## HLA-DQB1 – HLA class II histocompatibility antigen, DQ beta 1 chain, Homo sapiens [P01920]

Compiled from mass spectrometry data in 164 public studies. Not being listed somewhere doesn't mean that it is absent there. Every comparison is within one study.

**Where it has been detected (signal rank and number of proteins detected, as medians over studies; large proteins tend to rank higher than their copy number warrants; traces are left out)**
* HMy2.C1R cells; #200 of 7700 (1 study)
* CD4+ CAR-T cells; #250 of 5100 (1 study)
* CD8+ CAR-T cells; #400 of 6400 (1 study)
* monocyte-derived mature dendritic cells; #360 of 3900 (1 study)
* monocyte-derived mature dendritic cells (Homo sapiens with Human alphaherpesvirus 1); #370 of 3900 (1 study)
* monocyte-derived mature dendritic cells (Homo sapiens with Human alphaherpesvirus 2); #410 of 3900 (1 study)
* mature monocyte-derived dendritic cells (Homo sapiens with human herpesvirus 1); #420 of 3800 (1 study)
* LP-1 cells; #630 of 8100 (1 study)
* SD-1 cells; #560 of 5700 (1 study)
* mature monocyte-derived dendritic cells; #460 of 3800 (1 study)
* mature monocyte-derived dendritic cells (Homo sapiens with human herpesvirus 2); #490 of 3800 (1 study)
* iPSC-derived astrocytes (Homo sapiens with JC polyomavirus); #820 of 7600 (1 study)
* gastric tumor tissue immune cells; #390 of 1600 (1 study)
* C1R cells; #470 of 2200 (1 study)
* tonsil; #730 of 5000 (1 study)
* naive B cells; #610 of 3300 (2 studies, 550 to 670)
* lung alveoli; #470 of 1700 (1 study)
* B cells; #620 of 2900 (3 studies, 160 to 2800)
* meninges; #670 of 3100 (1 study)
* bronchoalveolar lavage fluid; #710 of 3200 (2 studies, 410 to 1000)
* JJN-3 cells; #1300 of 8400 (1 study)
* jejunal mucosa; #1100 of 6400 (1 study)
* monocyte-derived macrophages; #920 of 4300 (7 studies, 250 to 3600)
* macrophages; #1000 of 3600 (2 studies, 330 to 1700)
* intestine; #850 of 2600 (1 study)
* T cells; #1000 of 3400 (3 studies, 770 to 2300)
* epithelium overlying fibroblastic foci; #890 of 2500 (1 study)
* iPSC-derived microglia; #1400 of 6500 (3 studies, 420 to 2200)
* mature scar; #710 of 1400 (1 study)
* thoracic aorta; #1600 of 6800 (1 study)
* lung tumor; #1400 of 5100 (4 studies, 800 to 1600)
* lymphoblastoid cells; #1300 of 3600 (2 studies, 1200 to 1300)
* melanoma; #1600 of 6100 (2 studies, 720 to 2500)
* sonicate fluid; #1100 of 2700 (1 study)
* chronic lymphocytic leukemia cells; #1400 of 3800 (3 studies, 570 to 1400)
* Burkitt lymphoma tumor; #1600 of 4900 (1 study)
* circulating osteoprogenitor cells; #1200 of 2900 (1 study)
* breast tumor; #1600 of 4900 (3 studies, 1200 to 2400)
* rectal cancer; #1500 of 4000 (1 study)
* alveoli; #880 of 1400 (1 study)
* carotid atherosclerotic plaque; #1600 of 4400 (1 study)
* peripheral blood mononuclear cells; #1900 of 6100 (4 studies, 900 to 2400)
* gastric tumor tissue; #930 of 1500 (1 study)
* bone marrow; #1100 of 1900 (1 study)
* lung; #1700 of 4400 (4 studies, 1500 to 2400)
* pleura; #1900 of 5500 (1 study)
* OPM-2 cells; #2300 of 8100 (1 study)
* melanoma tumor; #1400 of 2700 (1 study)
* mobilized peripheral blood CD34+ cells; #2500 of 8300 (1 study)
* AMO-1 cells; #1400 of 2600 (1 study)
* MDA-MB-435 cells; #1200 of 2000 (1 study)
* temporal artery; #1800 of 4200 (1 study)
* spleen; #1600 of 3200 (1 study)
* kidney; #1700 of 3700 (2 studies, 1100 to 2300)
* exocrine pancreas parenchyma; #1400 of 2500 (1 study)
* oral squamous cell carcinoma; #2000 of 4600 (1 study)
* monocytes; #1600 of 2800 (1 study)
* Ramos cells; #2100 of 4700 (2 studies, 1100 to 3100)
* pancreatic stroma; #1400 of 2000 (1 study)
* vertebra; #2300 of 5700 (1 study)
* head and neck squamous cell carcinoma tumor; #3000 of 9200 (1 study)
* skull; #2100 of 4200 (2 studies, 1900 to 2300)
* colorectal tumor; #2600 of 6300 (2 studies, 1400 to 3700)
* LNCaP cells; #3100 of 8800 (1 study)
* ileum; #2000 of 3500 (1 study)
* colon submucosa/wall; #1900 of 3000 (1 study)
* bile duct; #2400 of 4600 (1 study)
* skin; #2500 of 5000 (4 studies, 2000 to 3100)
* fibroblastic foci; #1800 of 2700 (1 study)
* monocytes (Homo sapiens with Zika virus); #1900 of 2800 (1 study)
* liver metastasis; #3000 of 7000 (1 study)
* liver; #2500 of 4700 (7 studies, 1700 to 3900)
* craniopharyngioma; #2200 of 3600 (1 study)
* kidney tubules; #2600 of 5000 (1 study)
* pelvis; #2800 of 5400 (1 study)
* intermediate monocytes; #2400 of 4100 (1 study)
* honeycomb cyst airway; #2300 of 3500 (1 study)
* pancreatic tumor; #3400 of 7600 (1 study)
* PC-3 cells; #3800 of 9000 (1 study)
* A375 cells; #3600 of 8000 (5 studies, 1600 to 4500)
* urinary bladder; #2700 of 4600 (1 study)
* ME-1 cells; #3100 of 5800 (1 study)
* breast; #3300 of 6600 (2 studies, 2300 to 4300)
* vertebra bone marrow; #3000 of 5400 (1 study)
* A375R cells; #3100 of 5600 (1 study)
* HEK293 cells; #3800 of 8100 (3 studies, 3700 to 7000)
* colon; #2800 of 4600 (2 studies, 2800 to 2900)
* pancreas; #3400 of 6400 (1 study)
* ovarian tumor; #3600 of 7300 (3 studies, 2400 to 3700)
* U-87 MG cells; #3600 of 7400 (1 study)
* synovial membrane; #3600 of 7000 (1 study)
* KYSE-270 cells; #4000 of 8300 (1 study)
* embryonic stem cells; #3800 of 7200 (1 study)
* RC-K8 cells; #4100 of 7800 (1 study)
* MelJuSo cells; #4100 of 6700 (1 study)
* astrocytes (Homo sapiens with Human immunodeficiency virus 1 with Severe acute respiratory syndrome coronavirus 2); #3800 of 5600 (1 study)
* jejunal enteroids; #4300 of 6700 (1 study)
* leukemic stem/progenitor cells; #4800 of 7800 (1 study)
* induced pluripotent stem cells; #4900 of 8100 (2 studies, 3600 to 6300)
* colon organoids; #4900 of 7500 (1 study)
* HCT116 cells; #5400 of 9000 (1 study)
* BT-20 cells; #5500 of 8100 (1 study)
* embryoid bodies; #6000 of 9500 (1 study)
* lymphoma cell lines; #5900 of 9100 (1 study)
* NCI-H660 cells; #6600 of 9500 (1 study)

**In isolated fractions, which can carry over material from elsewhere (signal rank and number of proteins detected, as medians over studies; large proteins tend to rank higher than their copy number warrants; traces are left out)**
* ARH-77 cells, cell surface; #14 of 2500 (1 study)
* P493-6 cells, membranes; #46 of 2700 (1 study)
* activated naive B cells, organelles; #30 of 470 (1 study)
* EBV B lymphoblastoid cells, cell surface; #77 of 2700 (1 study)
* activated naive B cells, membranes; #44 of 290 (1 study)
* lung, extracellular vesicles; #130 of 1800 (1 study)
* CD4+ T cells, extracellular vesicles; #100 of 1000 (1 study)
* B cells, cell surface (Homo sapiens with Human gammaherpesvirus 4); #74 of 410 (1 study)
* B cells, cell surface; #86 of 380 (1 study)
* C91/PL cells, virions (Homo sapiens with Human T-lymphotropic virus 1); #260 of 2100 (1 study)
* CD8+ T cells, extracellular vesicles; #150 of 580 (1 study)
* appendix, lysosome-enriched fraction; #320 of 2100 (1 study)
* L363 cells, cell surface; #390 of 3000 (1 study)
* myeloma cell lines, cell surface; #220 of 850 (1 study)
* monocyte-derived macrophages, cell surface; #250 of 890 (1 study)
* AMO-1 cells, cell surface; #480 of 2600 (3 studies, 410 to 510)
* RPMI 8226 cells, cell surface; #400 of 1700 (1 study)
* SUP-B15 cells, cell surface; #480 of 2300 (1 study)
* primary NK cells, extracellular vesicles; #420 of 1700 (1 study)
* KOPN-8 cells, cell surface; #560 of 2100 (1 study)

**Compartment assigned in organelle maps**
* endoplasmic reticulum; HEK293 cells

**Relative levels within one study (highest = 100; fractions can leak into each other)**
* haematopoietic and lymphoid cancer cell lines 100, central nervous system cancer cell lines 48, prostate cancer cell lines 42, bone cancer cell lines 37, down to pleura cancer cell lines 3
* Kupffer cells 100, liver sinusoidal endothelial cells 1
* EBV B lymphoblastoid cells cell surface 100, SUP-B15 cells cell surface 11, KOPN-8 cells cell surface 7, TOM-1 cells cell surface 5, down to REH cells cell surface 1
* SD-1 cells 100, ME-1 cells 8, MM1 cells 4
* TMD5 cells 100, CCRF-SB cells 99, MHH-CALL-2 cells 67, MN-60 cells 56, down to A3 cells 3
* KYSE-270 cells 100, COR-L24 cells 3
* stromal vascular fraction 100, white adipose tissue 19
* gastric tumor tissue immune cells 100, gastric tumor tissue 36, gastric tumor stroma 27

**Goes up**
* CR-1-31-B (10 nM, 36 h) vs DMSO [human A375 melanoma cells]: 5-fold (n=4)
* CR-1-31-B (10 nM, 36 h) vs DMSO [BRAF-inhibitor-resistant human A375R melanoma cells selected with PLX4032]: 2.5-fold (n=4)
* BRAF-inhibitor-resistant A375R vs parental A375, both DMSO-treated [BRAF-inhibitor-resistant human A375R melanoma cells selected with PLX4032 vs human A375 melanoma cells]: 2.8-fold (n=4)
* SARS-CoV-2 infection vs mock [primary human brain astrocytes cultured from healthy cortical tissue]: 1.5-fold (n=3)
* HIV-1 and SARS-CoV-2 co-infection vs mock [primary human brain astrocytes cultured from healthy cortical tissue]: 2-fold (n=3)
* interferon gamma vs untreated [human blood outgrowth endothelial cells grown in culture]: quantified only in BOEC IFNγ (n=3)
* triple-negative breast tumor vs matched adjacent non-tumor tissue [surgically resected breast tissue from patients with triple-negative breast cancer]: 1.6-fold (n=9)
* 7 h after BCR stimulation vs before stimulation [primary chronic lymphocytic leukemia B cells from peripheral blood of patients, cultured ex vivo]: 1.8-fold (n=6)
* 12 h after BCR stimulation vs before stimulation [primary chronic lymphocytic leukemia B cells from peripheral blood of patients, cultured ex vivo]: 2.4-fold (n=6)
* 24 h after BCR stimulation vs before stimulation [primary chronic lymphocytic leukemia B cells from peripheral blood of patients, cultured ex vivo]: 2.3-fold (n=6)
* 48 h after BCR stimulation vs before stimulation [primary chronic lymphocytic leukemia B cells from peripheral blood of patients, cultured ex vivo]: 2.6-fold (n=6)
* 96 h after BCR stimulation vs before stimulation [primary chronic lymphocytic leukemia B cells from peripheral blood of patients, cultured ex vivo]: 4.5-fold (n=6)
* hypoxia (1% O2, 1 week) vs normoxia (21% O2) [human HEK293 wild-type cells]: 1.7-fold (n=3)
* chronic heat stress 39 °C for 1 day vs 37 °C, wild type [human HEK293T cells]: 1.9-fold (n=3)
* chronic heat stress 39 °C for 4 days vs 37 °C, wild type [human HEK293T cells]: 2.8-fold (n=3)
* interferon gamma vs untreated [cultured human umbilical vein endothelial cells]: quantified only in HUVEC IFNγ (n=3)
* apical-out suspension culture vs Matrigel culture, both in differentiation medium for 6 days [human jejunal enteroids derived from adult stem cells]: 6-fold (n=4)
* erdafitinib-resistant vs parental [human JMSU1 bladder cancer cells]: quantified only in resistant (n=3)
* chronic BRAF-inhibitor resistant vs parental, both DMSO-treated [human K029A melanoma cells]: 8.2-fold (n=3)
* pitavastatin (24 h) vs DMSO, in LacZ-expressing cells [chronically BRAF-inhibitor adapted human K029A melanoma cells]: 1.3-fold (n=3)
* M1 macrophages vs monocytes [monocyte-derived myeloid cells from healthy human blood donors vs monocytes from healthy human blood donors]: 13-fold (n=3)
* M2 macrophages vs monocytes [monocyte-derived myeloid cells from healthy human blood donors vs monocytes from healthy human blood donors]: 8.3-fold (n=3)
* M2a vs M1 polarization, both in 2D culture [human macrophages cultured on type I collagen]: 2.7-fold (n=2)
* IFNγ (250 U/ml, 48 h) vs untreated [human MD55A3 melanoma cells]: 37-fold (n=2)
* interferon gamma (M1 polarisation) vs M-CSF-only control [surface proteins of human monocyte-derived macrophages differentiated in culture from CD14+ blood monocytes]: 2.4-fold (n=2)
* DOT1L inhibitor vs DMSO [human OCI-Ly8 diffuse large B cell lymphoma cells]: 3.6-fold (n=4)
* EZH2 inhibitor vs DMSO [human OCI-Ly8 diffuse large B cell lymphoma cells]: 2.1-fold (n=4)
* DOT1L inhibitor plus EZH2 inhibitor vs DMSO [human OCI-Ly8 diffuse large B cell lymphoma cells]: 6.4-fold (n=4)
* 500 nM brequinar (7 days) vs DMSO [human PaTu-8902 pancreatic cancer cells]: 4.1-fold (n=3)
* 5 uM brequinar (7 days) vs DMSO [human PaTu-8902 pancreatic cancer cells]: 5.6-fold (n=3)
* DOT1L inhibitor plus EZH2 inhibitor vs DMSO [human SU-DHL-6 diffuse large B cell lymphoma cells]: 2-fold (n=4)
* M1-like polarization (IFN-gamma + LPS) vs M0 macrophages [PMA-differentiated human THP-1 macrophages]: quantified only in M1 (n=3)

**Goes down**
* riboflavin-deficient vs 1 µM riboflavin medium, 96 h [human A375 melanoma cells]: 1.9-fold (n=5)
* adrenocortical tumour vs normal adrenal tissue [adrenal gland tissue from children]: 2.1-fold (n=32)
* colorectal cancer tumor vs adjacent normal tissue [colon tissue from colorectal cancer patients]: 1.7-fold (n=45)
* cortical organoids (IDMA medium) vs undifferentiated iPSCs [10-week cortical organoids differentiated from human induced pluripotent stem cells vs human induced pluripotent stem cells (UCLiOO017-A-1 line)]: quantified only in iPSC (n=3)
* embryoid body differentiation vs undifferentiated stem cells [embryoid bodies differentiated from human H9 embryonic stem cells vs human H9 embryonic stem cells]: 1.7-fold (n=3)
* miR-34a vs negative control siRNA [human HEK293T cells]: 1.3-fold (n=5)
* abasic-modified miR-34a vs negative control siRNA [human HEK293T cells]: 1.4-fold (n=5)
* M2c (M-CSF, then IL-10) vs M1 (GM-CSF, then LPS and IFN-γ) [primary human monocyte-derived macrophages differentiated in vitro from blood CD14+ monocytes]: 4-fold (n=4)
* CAF-induced MDSC vs immature dendritic cells [monocyte-derived myeloid cells from healthy human blood donors]: 8.3-fold (n=3)
* compound T (48 h) vs DMSO [human NCI-H660 cells]: 1.8-fold (n=3)
* day 59 duct-like organoids vs day 13 pancreatic progenitors [pancreatic cells differentiated in vitro from human embryonic stem cell line HUES8]: 1.5-fold (n=3)
* compound T (48 h) vs DMSO [human PC3 cells]: 2.2-fold (n=3)
* synovial sarcoma vs undifferentiated pleomorphic sarcoma [formalin-fixed paraffin-embedded soft tissue sarcoma tumours from patients]: 1.9-fold (n=8)
* chronic vs acute stimulation at day 6 [in vitro stimulated primary human T cells]: 4.4-fold (n=3)
* fucoidan (50 µg/ml) vs no fucoidan, both M1-like polarized [PMA-differentiated human THP-1 macrophages]: 2.2-fold (n=3)

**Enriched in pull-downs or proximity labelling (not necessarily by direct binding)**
* RP11-433J24.5 microprotein pull-down vs FLAG control [anti-FLAG pull-downs from human cells expressing FLAG-tagged constructs]: quantified only in RP11-433J24.5 bait (n=3)
* galectin-9 IP vs isotype IgG IP [anti-galectin-9 immunoprecipitates from human monocyte-derived dendritic cells vs anti-IgG isotype control immunoprecipitates from human monocyte-derived dendritic cells]: quantified only in Gal9 IP (n=3)
* surface biotinylation pull-down vs non-biotinylated control [KMT2A-rearranged B-cell precursor acute lymphoblastic leukemia patient-derived xenograft cells isolated from spleens of NSG mice]: quantified only in Biotinylated (n=11)

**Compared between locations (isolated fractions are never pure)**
* primary adipocytes vs stromal vascular fraction [Homo sapiens]: 9.7-fold lower (n=7)
* CD8+ T cells vs B cells [Homo sapiens]: quantified only in B cells (n=4)
* fibroblastic foci vs IPF alveoli [laser-capture microdissected formalin-fixed lung tissue from humans]: 4.7-fold lower (n=12)
* RS4;11 B-ALL cells vs EBV B lymphoblastoid cells [Homo sapiens cell surface]: 530-fold lower (n=3)
* whole adipose tissue vs stromal vascular fraction [Homo sapiens]: 4.2-fold lower (n=7)